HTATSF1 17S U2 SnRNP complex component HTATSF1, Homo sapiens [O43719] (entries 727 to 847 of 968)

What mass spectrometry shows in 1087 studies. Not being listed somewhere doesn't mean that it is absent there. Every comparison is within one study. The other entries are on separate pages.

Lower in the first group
* primary B cells isolated from human peripheral blood and cultured; EBV infection (4 days) vs uninfected: 1.6-fold (n=3)
* primary B cells isolated from human peripheral blood and cultured; EBV infection (7 days) vs uninfected: 1.6-fold (n=3)
* primary B cells isolated from human peripheral blood and cultured; EBV infection (14 days) vs uninfected: 1.7-fold (n=3)
* primary B cells isolated from human peripheral blood and cultured; EBV infection (28 days) vs uninfected: 1.6-fold (n=3)
* human CHLA-25 Ewing sarcoma cells with doxycycline-inducible EWSR1-ERG shRNA; doxycycline-induced EWSR1-ERG knockdown vs untreated: 1.6-fold (n=3)
* primary chronic lymphocytic leukemia B cells from peripheral blood of patients, cultured ex vivo; 96 h after BCR stimulation vs before stimulation: 1.8-fold (n=6)
* 10-week cortical organoids differentiated from human induced pluripotent stem cells vs human induced pluripotent stem cells (UCLiOO017-A-1 line); cortical organoids (IDMA medium) vs undifferentiated iPSCs: 1.8-fold (n=3)
* 10-week cortical organoids differentiated from human induced pluripotent stem cells vs human induced pluripotent stem cells (UCLiOO017-A-1 line); cortical organoids (BrainPhys medium) vs undifferentiated iPSCs: 3.4-fold (n=3)
* human cultured cell line; CHIP knockout vs wild type, both with DMSO: 1.6-fold (n=3)
* human cultured cell line; CHIP knockout vs wild type, both treated with 17-AAG: 1.5-fold (n=3)
* human EW-3 Ewing sarcoma cells with doxycycline-inducible EWSR1-ERG shRNA; doxycycline-induced EWSR1-ERG knockdown vs untreated: 1.8-fold (n=3)
* human EW-7 Ewing sarcoma cells with doxycycline-inducible EWSR1-FLI1 shRNA; doxycycline-induced EWSR1-FLI1 knockdown vs untreated: 1.7-fold (n=3)
* human HEK293T cells; NDUFA8 knockout vs wild type: 1.5-fold (n=3)
* AIFM1 complex size-exclusion fractions (100-200 kDa) of lysates from human HEK293T cells; AIFM1 knockout vs wild type: 1.9-fold (n=4)
* human HEK293T cells; MG132 vs DMSO in cysteine-free medium: 1.6-fold (n=4)
* human induced pluripotent stem cells undergoing hepatogenic differentiation; day 12 of hepatogenic differentiation vs day 0 undifferentiated: 1.7-fold (n=4)
* human induced pluripotent stem cells undergoing hepatogenic differentiation; day 12 of HC3X differentiation vs day 0 undifferentiated: 1.9-fold (n=4)
* human induced pluripotent stem cells undergoing hepatogenic differentiation; day 20 of HC3X differentiation vs day 0 undifferentiated: 2.1-fold (n=4)
* human HMC3 microglial cells; narciclasine (24 h) vs DMSO: 2.1-fold (n=3)
* human HMC3 microglial cells; Torin2 (24 h) vs DMSO: 1.5-fold (n=3)
* human HT-1080 fibrosarcoma cells; miR-940 overexpression vs control pre-miR transfection: 1.5-fold (n=4)
* proliferative early-passage human IMR90 lung fibroblasts; Inflachromene (5 days) vs untreated: 2.3-fold (n=3)
* induced hepatocytes differentiated from human iPSCs in culture vs human induced pluripotent stem cells; induced hepatocytes vs iPSCs, both control: 1.7-fold (n=5)
* human hiPSC-derived Ngn2-induced neurons vs human hiPSCs; Ngn2-induced neurons (18 days) vs hiPSCs: 2.1-fold (n=2)
* human iPSC-derived cardiomyocytes; day 60 vs day 5 of maturation, wild type: 1.8-fold (n=3)
* human iPSC-derived endothelial cells vs human induced pluripotent stem cells; iPSC-derived endothelial cells (day 21) vs undifferentiated iPSCs: 1.9-fold (n=3)
* human KOLF2.1J iPSCs differentiated into neurons in culture; day 21 of neuronal differentiation vs undifferentiated iPSCs: 2.1-fold (n=5)
* human KOLF2.1J iPSCs differentiated into neurons in culture; day 28 of neuronal differentiation vs undifferentiated iPSCs: 2.2-fold (n=5)
* human NGN3-inducible iPSC-derived neurons (NGN3m line) differentiated in culture; day 5 vs day 3 of doxycycline-induced NGN3 differentiation: 2.2-fold (n=3)
* human Ff-I01 iPSCs differentiated into hepatocyte-like cells in 2D culture; day 11 of differentiation vs day 0 iPSCs: 1.5-fold (n=3)
* human Ff-I01 iPSCs differentiated into hepatocyte-like cells in 2D culture; day 13 of differentiation vs day 0 iPSCs: 2.1-fold (n=3)
* human Ff-I01 iPSCs differentiated into hepatocyte-like cells in 2D culture; day 17 of differentiation vs day 0 iPSCs: 2.9-fold (n=2)
* human Ff-I01 iPSCs differentiated into hepatocyte-like cells in 2D culture; day 21 of differentiation vs day 0 iPSCs: 2.6-fold (n=3)
* human K562 cells with SNORD127 gene inactivated; PMA vs untreated, in SNORD127-inactivated cells: 1.6-fold (n=3)
* NP-40-soluble proteins of human K562 cells; heat shock (0 h recovery) vs mock shock: 1.8-fold (n=3)
* NP-40-soluble proteins of human K562 cells; heat shock (1 h recovery) vs mock shock: 1.5-fold (n=3)
* NP-40-soluble proteins of human K562 cells; heat shock (2 h recovery) vs mock shock: 1.4-fold (n=3)
* NP-40-soluble proteins of human K562 cells; heat shock (3 h recovery) vs mock shock: 1.5-fold (n=3)
* lysosomes isolated by Lyso-IP from human K562 CRISPRi cells (total lysosomal extract); ATP6V1E1 knockdown vs non-targeting control: 2-fold (n=3)
* human K562 chronic myeloid leukemia cells and their imatinib-resistant derivative ImR; imatinib-resistant ImR vs parental K562, both drug-free: 1.9-fold (n=4)
* RNA-crosslinked protein interphase (OOPS) from human KU812 cells; RUNX1 depletion vs control: 1.4-fold (n=3)
* human MDA-MB-231 breast cancer cells; palbociclib (7 days) vs DMSO, in serum-containing medium: 1.7-fold (n=2)
* human MDA-MB-231 breast cancer cells; palbociclib (7 days) vs DMSO, serum-free medium for the last 24 h: 1.7-fold (n=3)
* serum-free culture medium of human MDA-MB-231 breast cancer cells; palbociclib (7 days) vs DMSO: 1.4-fold (n=3)
* iPSC-derived neural stem cells from human donors; 3D neurosphere culture vs 2D monolayer culture: 1.8-fold (n=5)
* human ReNcell neural stem cells differentiated into neurons; day 18 vs day 0 of neuronal induction, 2D culture: 1.5-fold (n=2)
* human RPE1 cells arrested in G1 with palbociclib; palbociclib 6 days vs 2 days: 1.3-fold (n=3)
* human RPE1 cells arrested in G1 with palbociclib; enlarged cells vs contact-inhibited cells, both in palbociclib for 6 days: 1.4-fold (n=3)
* human SH-SY5Y neuroblastoma cells; heterozygous USP7 knockout vs wild type, undifferentiated: 1.6-fold (n=3)
* human SH-SY5Y neuroblastoma cells; retinoic acid in 10% FBS for 6 days vs undifferentiated: 1.9-fold (n=3)
* human SH-SY5Y neuroblastoma cells; retinoic acid in 3% FBS for 6 days vs undifferentiated: 1.5-fold (n=3)
* full-thickness skin biopsies from leg wounds of healthy older adults; 7 days after wounding vs 1 day after wounding: 1.5-fold (n=14)
* PMA-differentiated human THP-1 macrophages vs human THP-1 cells; PMA-differentiated M0 macrophages vs undifferentiated THP-1 monocytes: 2-fold (n=3)
* tissue-engineered human veins; reconditioning with whole blood vs decellularized: 2-fold (n=15)
* human WI-38 fibroblast cells; aging vs control: 1.7-fold

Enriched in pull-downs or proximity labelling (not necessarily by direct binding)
* anti-FLAG pull-downs from human 293GP cells; FLAG-RSK3 pull-down vs empty FLAG vector pull-down: quantified only in FLAG-RSK3 (n=3)
* RIME pull-downs from human 42D enzalutamide-resistant prostate cancer cells; ARNTL pull-down vs IgG, enzalutamide-resistant 42D cells: 6.1-fold (n=4)
* anti-V5 pull-downs from human COV318 ovarian cancer cells; V5-CT45 pull-down vs V5 alone: 2.1-fold (n=3)
* co-immunoprecipitates from transfected human cells; IL-23alpha co-IP vs empty vector, both UV-irradiated: 2.5-fold (n=3)
* streptavidin pull-downs of biotinylated proteins from fixed human cultured cells; 45S rRNA FISH+ labeling vs control: 3.2-fold (n=3)
* His-tag pull-downs from cultured human cells; His-VAPA pull-down vs His-GFP alone: 40-fold (n=4)
* streptavidin pull-downs of biotinylated nuclear proteins from human HCT116 cells; RBM42-APEX2 pull-down vs parental control without APEX2, untreated: quantified only in RBM42-APEX2 untreated (n=3)
* streptavidin pull-downs of biotinylated proteins from human HEK293 Flp-In T-REx cells expressing FLAG-TurboID constructs; full-length RNPS1-TurboID vs NLS-TurboID control: quantified only in RNPS1 full-length (n=4)
* streptavidin pull-downs from human HEK293 cells; BirA*Flag-tLT330 pull-down vs BirA*Flag alone: 3-fold (n=3)
* streptavidin pull-downs from human HEK293 cells; tLT330-BirA*Flag pull-down vs BirA*Flag alone: 4.3-fold (n=3)
* anti-GFP pull-downs from human HEK293-derived cells; TTC33-EGFP pull-down vs non-tagged control: 24-fold (n=3)
* human HEK293T cells, nucleus proximity-labeling samples; BmTyr with Cu labeling vs untransfected: 4.8-fold (n=3)
* Strep affinity pull-downs from human HEK293T cells; TwinStrep-AMPK alpha1 pull-down vs vector control pull-down: 11-fold (n=3)
* Strep-Tactin pull-downs from human HEK293T cell lysate; H1.2 pull-down vs empty beads: 350-fold (n=3)
* Strep-tag pull-downs from human HEK293T cell lysate with recombinant H1.2 bait vs Strep-tag pull-downs from human HEK293T cell lysate with no bait protein; H1.2 pull-down vs beads only: 86-fold (n=3)
* anti-GFP pull-downs from human HEK293T cells transiently expressing split-Venus fragments; FAM134C homodimer pull-down vs Venus fragments alone: quantified only in FAM134C homodimer (n=3)
* anti-FLAG pull-downs from human HEK293T cells; induced MC089-FLAG pull-down vs empty vector pull-down: quantified only in MC089 induced (n=4)
* anti-GFP pull-downs from human HEK293T cells; GFP-PP1-NIPP1 pull-down vs GFP alone: 38-fold (n=3)
* streptavidin pull-downs of biotinylated proteins from live human HEK293T cells expressing APEX2 constructs; APEX2-lamin A fusion vs free APEX2: 3.4-fold (n=4)
* streptavidin pull-downs from paraformaldehyde-fixed human HEK293T cells expressing lamin A, labelled in trans with scFv-APEX2; SunTag-lamin A vs untagged lamin A: 2.2-fold (n=3)
* native mononucleosome chromatin immunoprecipitates from human HEK293T cells; VPS72 antibody IP vs GFP antibody IP: 8.5-fold (n=2)
* streptavidin bead pull-downs from lysate of human INA-6 myeloma cells; probe BG135 pull-down vs control beads: 34-fold (n=3)
* anti-Flag BAR pull-downs from human MCF7-Tet-Off cells with inducible ERα-Flag; ERα-Flag BAR without doxycycline vs with doxycycline (ERα-Flag silenced): 6.4-fold (n=3)
* BAR pull-downs from human MCF7 cells; ERα BAR vs no-primary-antibody control: 17-fold (n=3)
* streptavidin pull-downs of biotinylated proteins from human MRC-5/hTERT lung fibroblasts expressing TurboID fusions; IRF9-TurboID vs TurboID-GFP, both with IFN-α2 for 20 min: quantified only in IRF9 20 min (n=3)
* streptavidin pull-downs of biotinylated proteins from human MRC-5/hTERT lung fibroblasts expressing TurboID fusions; IRF9-TurboID vs TurboID-GFP, both with IFN-α2 for 120 min: quantified only in IRF9 120 min (n=3)
* RIME pull-downs from human OCI-Ly7 lymphoma cells; anti-PCGF6 pull-down vs rabbit IgG, DMSO-treated cells: quantified only in PCGF6 DMSO (n=4)
* BioID proximity-labelled proteins from human T-REx HEK293 cells; NS5 BioID vs negative control: 2.9-fold (n=4)
* anti-FLAG pull-downs from human U2OS cells overexpressing N-terminally FLAG-tagged constructs; FLAG-MRG15 wild type pull-down vs empty vector, no UV: quantified only in WT no UV (n=2)
* streptavidin pull-downs from human U2OS Flp-In T-REx cells expressing TurboID fusions, induced with tetracycline for 24 h; TurboID-TAp53β pull-down vs TurboID alone: 12-fold (n=3)
* streptavidin pull-downs from human U2OS Flp-In T-REx cells expressing TurboID fusions, induced with tetracycline for 24 h; TurboID-TAp53γ pull-down vs TurboID alone: 2.8-fold (n=3)
* streptavidin pull-downs from human U2OS Flp-In T-REx cells expressing TurboID fusions, induced with tetracycline for 24 h; TurboID-Δ133p53α pull-down vs TurboID alone: 6.8-fold (n=3)
* streptavidin pull-downs from human U2OS Flp-In T-REx cells expressing TurboID fusions, induced with tetracycline for 24 h; TurboID-Δ133p53β pull-down vs TurboID alone: 4-fold (n=3)
* streptavidin pull-downs from human U2OS Flp-In T-REx cells expressing TurboID fusions, induced with tetracycline for 24 h; TurboID-Δ40p53α pull-down vs TurboID alone: 16-fold (n=3)

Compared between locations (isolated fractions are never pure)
* archival FFPE triple-negative breast cancer tissue, laser-microdissected cellular neighborhoods; immune-enriched vs tumor-enriched cellular neighborhood: 1.7-fold lower (n=4)
* Homo sapiens culture medium; CAF secretome vs colorectal cancer cell secretome: 1.4-fold lower (n=9)
* Homo sapiens; cancer-associated fibroblasts vs cancer cell lines: 2.4-fold lower (n=3)
* Homo sapiens CD4+ T cells; membrane/organelle fraction vs cytosol, resting cells: 2.4-fold higher (n=3)
* Homo sapiens; cultured fibroblasts vs cultured keratinocytes: 1.8-fold higher (n=5)
* Homo sapiens; foreskin fibroblasts vs H9 embryonic stem cells: 1.5-fold lower (n=3)
* Homo sapiens; foreskin fibroblasts vs HS980 embryonic stem cells: 2.1-fold lower (n=3)
* Homo sapiens foreskin fibroblasts; nuclear vs cytoplasmic fraction, mock-infected: 13-fold higher (n=3)
* Homo sapiens HEK293F cells; nuclear fraction vs cytoplasmic fraction: 1.9-fold higher (n=4)
* human HEK293T cells expressing cleavable epitope-tagged REEP5; microsomes vs cell lysate: 1.9-fold lower (n=3)
* human HEK293T cells expressing cleavable epitope-tagged SEC61b; microsomes vs cell lysate: 2.1-fold lower (n=3)
* Homo sapiens; Huh-7 Lunet hepatoma cells vs HEK293 cells: 7.1-fold lower (n=4)
* Homo sapiens; HUVECs vs iPSCs: 3.5-fold lower (n=3)
* Homo sapiens iPSC-derived cortical neurons; neurites vs somata, wild-type ZNF804A: 2.1-fold lower (n=5)
* Homo sapiens; KURAMOCHI vs CAOV3 cells: 2-fold lower (n=6)
* sorted cells of the IDH1-mutant astrocytoma-derived line LGG275 after growth factor withdrawal; CD44-negative GLAST-negative oligodendrocyte-like cells vs CD44-positive GLAST-positive astrocyte-like cells: 1.9-fold higher (n=3)
* Homo sapiens; low-density vs normal-density neutrophils, both from G-CSF-treated donors: 2.1-fold higher (n=6)
* Homo sapiens; low-density vs normal-density neutrophils, both after surgery: 6-fold higher (n=4)
* extracellular vesicles from human MDA-MB-231 breast cancer cells; MoVes vs small EVs: 6.8-fold lower (n=3)
* human neural stem cells; nucleus vs whole cell input: 1.8-fold lower (n=4)
* human neural stem cells; nucleus vs cytosol: 1.9-fold lower (n=4)
* Homo sapiens; islets vs exocrine tissue, non-pregnant: 1.6-fold higher (n=6)
* Homo sapiens; RKO cells vs iPSCs: 1.5-fold higher (n=3)
* Homo sapiens; SCC-25 cells vs HSC-6 cells: 1.6-fold lower (n=3)
* Homo sapiens; fibroblast-like synoviocytes vs mesenchymal stromal cells: 1.8-fold higher (n=5)

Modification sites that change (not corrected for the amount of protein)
* K581 acetylation (O43719): human JJN3 multiple myeloma cells; KANSL2 knockout vs wild type: 1.9-fold lower (n=4)
* K661 acetylation (O43719): human HAP1 cells; MS-275 (3 µM, 6 h) vs untreated: 1.4-fold lower (n=3)
* K661 acetylation (O43719): human HAP1 cells; MS-275 (3 µM, 24 h) vs untreated: 1.5-fold lower (n=3)
* S387 phosphorylation (O43719): human Jurkat T cells; activation for 15 min vs unstimulated: 1.8-fold lower (n=3)
* S387 phosphorylation (O43719): human Jurkat T cells; activation for 6 h vs unstimulated: 2.5-fold lower (n=3)
* S387 phosphorylation (O43719): human MCF7 breast cancer cells; tamoxifen-resistant (TAMR) vs parental, both serum-starved and unstimulated: 4.3-fold higher (n=3)
* S387 phosphorylation (O43719): human MIA PaCa-2 pancreatic cancer cells; MRTX1257 (24 h) vs DMSO: 1.6-fold higher (n=4)